== Tauroursodeoxycholic acid ==

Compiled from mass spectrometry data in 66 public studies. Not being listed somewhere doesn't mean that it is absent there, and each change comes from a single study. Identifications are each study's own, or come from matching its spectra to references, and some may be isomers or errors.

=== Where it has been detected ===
• blood serum (Mus musculus) | 9 studies
• blood serum (Homo sapiens) | 7 studies
• blood plasma (Mus musculus) | 7 studies
• blood plasma (Homo sapiens) | 6 studies
• feces (Mus musculus) | 5 studies
• cecal contents (Mus musculus) | 5 studies
• small intestine contents (Mus musculus) | 4 studies
• liver (Mus musculus) | 4 studies
• feces (Homo sapiens) | 3 studies
• blood serum (Canis lupus familiaris) | 2 studies
• liver (Rattus norvegicus) | 2 studies
• blood serum (Rattus norvegicus) | 2 studies
• blood plasma (Rattus norvegicus) | 2 studies
• cecum (Gallus gallus) | 1 study
• cecum (Gallus gallus with Campylobacter jejuni) | 1 study
• blood serum (Homo sapiens with Plasmodium falciparum) | 1 study
• liver (Homo sapiens) | 1 study
• jejunum lumen (Homo sapiens) | 1 study
• small intestine lumen (Homo sapiens) | 1 study
• stool (Homo sapiens) | 1 study
• blood plasma (Macaca mulatta) | 1 study
• lung (Macaca mulatta) | 1 study
• trachea (Macaca mulatta) | 1 study
• lung (Mus musculus) | 1 study
• ileum (Mus musculus) | 1 study
• cecal contents (Mus musculus with Clostridioides difficile) | 1 study
• cecal contents (Mus musculus with Bacteroides thetaiotaomicron with Collinsella aerofaciens with Eubacterium rectale with Parabacteroides distasonis with Edwardsiella tarda) | 1 study
• cecal contents (Mus musculus with Bacteroides thetaiotaomicron with Collinsella aerofaciens with Eubacterium rectale with Parabacteroides distasonis with Edwardsiella tarda with Clostridium sporogenes) | 1 study
• cecal contents (Mus musculus with Bacteroides thetaiotaomicron) | 1 study
• cecal contents (Mus musculus with Clostridium sporogenes) | 1 study
• cecal contents (Mus musculus with Anaerostipes sp.) | 1 study
• cecal contents (Mus musculus with Citrobacter portucalensis) | 1 study
• feces (Mus musculus with Bacteroides thetaiotaomicron with Collinsella aerofaciens with Eubacterium rectale with Parabacteroides distasonis with Edwardsiella tarda) | 1 study
• feces (Mus musculus with Bacteroides thetaiotaomicron with Collinsella aerofaciens with Eubacterium rectale with Parabacteroides distasonis with Edwardsiella tarda with Clostridium sporogenes) | 1 study
• feces (Mus musculus with Bacteroides thetaiotaomicron) | 1 study
• feces (Mus musculus with Clostridium sporogenes) | 1 study
• feces (Mus musculus with Anaerostipes sp.) | 1 study
• feces (Mus musculus with Citrobacter portucalensis) | 1 study
• blood serum (Mus musculus with Bacteroides thetaiotaomicron) | 1 study
• blood serum (Mus musculus with Clostridium sporogenes) | 1 study
• blood serum (Mus musculus with Citrobacter portucalensis) | 1 study
• blood serum (Mus musculus with Anaerostipes sp.) | 1 study
• blood plasma (Mus musculus with Plasmodium chabaudi) | 1 study
• cecum (Mus musculus with Escherichia coli) | 1 study
• cecum (Mus musculus) | 1 study
• large intestine contents (Mus musculus) | 1 study
• small intestine contents (Mus musculus with Eggerthella lenta) | 1 study
• colon contents (Mus musculus) | 1 study
• colon mucosa (Mus musculus) | 1 study
• proximal small intestine contents (Mus musculus) | 1 study
• mid small intestine contents (Mus musculus) | 1 study
• distal small intestine contents (Mus musculus) | 1 study
• feces (Mus musculus with Limosilactobacillus reuteri) | 1 study
• gallbladder (Mus musculus) | 1 study
• intestine (Mus musculus) | 1 study
• extensor digitorum longus muscle (Mus musculus) | 1 study
• soleus muscle (Mus musculus) | 1 study
• cecum (Rattus norvegicus) | 1 study
• gastrocnemius muscle (Rattus norvegicus) | 1 study
• lung (Rattus norvegicus) | 1 study
• brown adipose tissue (Rattus norvegicus) | 1 study
• kidney (Rattus norvegicus) | 1 study
• heart (Rattus norvegicus) | 1 study
• feces (microbial community with Homo sapiens) | 1 study

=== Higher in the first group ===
• plasma of female NZO/HILtJ mice | Plasmodium chabaudi infection vs uninfected | 3.4× (n=10)
• plasma of adult male mice | Dp16 vs wild type, males | 51× (n=5)
• plasma of male and female mice | high-fat diet vs control diet, in Dp16 mice | 10× (n=10)
• plasma of male and female mice | Dp16 vs wild type, both on high-fat diet | 20× (n=13)
• cecal contents of adult male Swiss Webster mice | Bacteroides thetaiotaomicron mono-colonization vs germ-free | 1.9× (n=4)
• cecal contents of adult male Swiss Webster mice | Clostridium sporogenes mono-colonization vs germ-free | 1.7× (n=4)
• cecal contents of male 129S6 mice fed a high-fat diet vs cecal contents of male C57BL/6J mice fed a high-fat diet | 129S6 vs C57BL/6J | 6.9× (n=6)
• feces of adult male Swiss Webster mice | Clostridium sporogenes mono-colonization vs germ-free | 1.8× (n=4)
• feces of adult male Swiss Webster mice | Citrobacter portucalensis mono-colonization vs germ-free | 1.8× (n=8)
• feces of adult male Swiss Webster mice | six-member bacterial community vs germ-free | 2.2× (n=3)
• feces of female C57BL/6 mice | 2% cholestyramine diet vs control diet, day 14 | 23× (n=6)
• feces of female C57BL/6 mice | 2% cholestyramine diet vs control diet, day 21 | 55× (n=6)
• feces of female C57BL/6 mice | 2% cholestyramine diet vs control diet, day 28 | 37× (n=6)
• liver of C57BL/6 mice | 21 days vs 7 days after birth | 3.1× (n=5)
• liver of C57BL/6 mice | 28 days vs 7 days after birth | 2.2× (n=5)
• luminal contents of the mid small intestine of C57BL/6 mice | amoxicillin vs vehicle | 2.7× (n=6)

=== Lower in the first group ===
• blood serum of male Wistar rats | antibiotic cocktail vs no antibiotics, in lean rats | 4.8× (n=5)
• blood serum of male Wistar rats | antibiotic cocktail vs no antibiotics, in diet-induced obesity | 5.9× (n=6)
• cecal content of cefoperazone-treated adult C57BL/6 mice | 30 h after C. difficile challenge vs before challenge | 4.4× (n=7)
• cecal contents of adult male Swiss Webster mice | conventional microbiota vs germ-free | 74× (n=3)
• feces of patients with recurrent Clostridioides difficile infection | after fecal microbiota transplant vs before | 1.5× (n=3)
• feces of adult male Swiss Webster mice | conventional microbiota vs germ-free | 310× (n=3)
• feces of healthy adult humans | centenarians vs elderly (85-89 years) | 2× (n=108)
• liver of mice | chronic 1% CCl4 vs olive oil control | 2.4× (n=6)
• liver of mice | chronic 5% CCl4 vs olive oil control | 3× (n=6)
• liver of mice | chronic 10% CCl4 vs olive oil control | 3.3× (n=6)
• liver of pregnant mice at gestational day 17 | LPS (24 h) vs vehicle | 2.3× (n=7)
• small intestinal contents of adult female C57BL/6 mice | cholic acid supplemented chow vs standard chow, no antibiotic | 2.2× (n=12)